**GSTZ1 Glutathione S-transferase Z1 in Arabidopsis thaliana**

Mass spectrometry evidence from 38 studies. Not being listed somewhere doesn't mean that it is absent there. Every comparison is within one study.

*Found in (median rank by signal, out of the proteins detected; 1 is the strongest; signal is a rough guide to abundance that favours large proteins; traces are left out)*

- cell suspension culture | no. 660 of 4800 (1 study)
- seed | no. 680 of 4400 (2 studies, 580 to 790)
- root | no. 1100 of 5700 (6 studies, 610 to 1600)
- leaf epidermis (Arabidopsis thaliana with Fusarium graminearum) | no. 910 of 3600 (1 study)
- cultured cells | no. 940 of 3500 (3 studies, 580 to 1200)
- dry seed | no. 930 of 2800 (1 study)
- leaf epidermis | no. 1300 of 3700 (1 study)
- shoot | no. 1800 of 6000 (3 studies, 1800 to 2400)
- seedling | no. 1700 of 4500 (14 studies, middle half 1500 to 2000)
- seedling (Arabidopsis thaliana with Actinacidiphila bryophytorum) | no. 1500 of 2400 (1 study)
- seedling (Arabidopsis thaliana with Actinacidiphila cocklensis) | no. 1500 of 2400 (1 study)
- whole plant | no. 2200 of 4600 (5 studies, 700 to 2300)
- leaf | no. 1800 of 2800 (3 studies, 760 to 2000)

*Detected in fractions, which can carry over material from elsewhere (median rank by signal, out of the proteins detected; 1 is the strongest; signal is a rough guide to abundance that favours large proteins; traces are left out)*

- cell suspension culture, soluble fraction | no. 230 of 6000 (1 study)
- seed, monosomes | no. 1500 of 5900 (1 study)

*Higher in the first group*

- pNHP1 line vs wild type, in leaves of 28-day-old Arabidopsis thaliana plants: 2.1x (n=3)
- pNHP2 line vs wild type, in leaves of 28-day-old Arabidopsis thaliana plants: 2.3x (n=3)
- Cvi-0 vs Col-0, imbibed seeds, polysomal fraction, in seeds of Arabidopsis thaliana accession Cvi-0 vs seeds of Arabidopsis thaliana accession Col-0: 4.8x (n=3)
- 150 mM NaCl for 2 days vs untreated, in Col-0, in seedlings of Arabidopsis thaliana Col-0: 1.9x (n=3)
- 150 mM NaCl for 2 days vs untreated, in bes1-D, in seedlings of Arabidopsis thaliana bes1-D mutant: 3.7x (n=3)
- var1-1 mutant vs wild type, under cold stress at 12 °C, in whole Arabidopsis thaliana plants: 3.6x (n=3)
- nitrogen starvation vs control with nitrogen, in atg5 knockout, in Arabidopsis thaliana plants: 1.8x (n=4)
- carbon starvation vs control with carbon, in atg8 nine-gene mutant, in Arabidopsis thaliana plants: 2.3x (n=4)
- nitrogen starvation vs control with nitrogen, in atg8 nine-gene mutant, in Arabidopsis thaliana plants: 1.6x (n=4)

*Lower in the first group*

- phosphate vs phosphate-starved, in Arabidopsis thaliana suspension cell cultures: 1.8x (n=4)
- 10 mM KNO3 vs 1 mM KNO3, in anac mutant, in roots of 11-day-old Arabidopsis thaliana seedlings: 1.6x (n=3)